ADA2-3xFLAG affinity purification from vegetative Tetrahymena thermophila

ADA2 carrying a triple FLAG tag was purified with anti-FLAG antibodies from growing Tetrahymena thermophila cells, and the recovered proteins were compared with an identical purification from untagged wild-type cells. ADA2 is an adaptor that binds and stimulates the histone acetyltransferase GCN5 within SAGA- and ADA-type coactivator complexes.

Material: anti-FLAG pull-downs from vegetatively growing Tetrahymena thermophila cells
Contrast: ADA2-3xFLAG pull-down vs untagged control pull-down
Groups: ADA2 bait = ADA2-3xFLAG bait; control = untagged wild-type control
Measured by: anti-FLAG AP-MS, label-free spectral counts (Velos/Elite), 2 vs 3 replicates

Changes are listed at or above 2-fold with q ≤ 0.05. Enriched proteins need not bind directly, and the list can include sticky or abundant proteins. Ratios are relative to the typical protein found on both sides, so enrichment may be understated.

Of 2591 proteins tested, 19 were enriched.

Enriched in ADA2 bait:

| id | protein | fold | replicates agreeing |
| --- | --- | --- | --- |
| XP_001026385.1 | PHD-finger family protein | 190-fold | 2/2 |
| XP_001022266.1 | PHD-finger family protein | 120-fold | 2/2 |

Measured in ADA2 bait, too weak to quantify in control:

| gene or accession | protein name | replicates detected |
| --- | --- | --- |
| XP_001023869.1 | histone acetyltransferase gcn5 | 2/2 |
| XP_001021109.1 | PHD-finger family protein | 2/2 |
| XP_001026171.1 | Myb-like DNA-binding domain containing protein | 2/2 |
| XP_001023333.1 | PHD-finger family protein | 2/2 |
| XP_001024994.1 | hypothetical protein TTHERM_00464970 | 2/2 |
| XP_001033295.2 | hypothetical protein TTHERM_00420400 | 2/2 |
| XP_001014634.2 | PHD-finger family protein | 2/2 |
| XP_001033495.1 | PHD-finger family protein | 2/2 |
| XP_001022708.3 | Bromodomain containing protein | 2/2 |
| XP_001022211.2 | Bromodomain containing protein | 2/2 |
| XP_001015556.1 | Bromodomain containing protein | 2/2 |
| XP_001010354.1 | hypothetical protein TTHERM_01005340 | 2/2 |
| XP_001011313.3 | hypothetical protein TTHERM_00429890 | 2/2 |
| XP_001019281.3 | nucleolar phosphoprotein, putative | 2/2 |
| XP_001022078.1 | hypothetical protein TTHERM_00566770 | 2/2 |
| XP_001014626.1 | Dynein heavy chain family protein | 2/2 |
| XP_001029964.2 | Phosphoribulokinase \ Uridine kinase family protein | 2/2 |

Histone acetyltransferase GCN5 is detected only with the tagged bait, consistent with the conserved ADA2–GCN5 partnership. Several PHD-finger and bromodomain proteins, readers of modified histone tails, are also among the top enriched partners.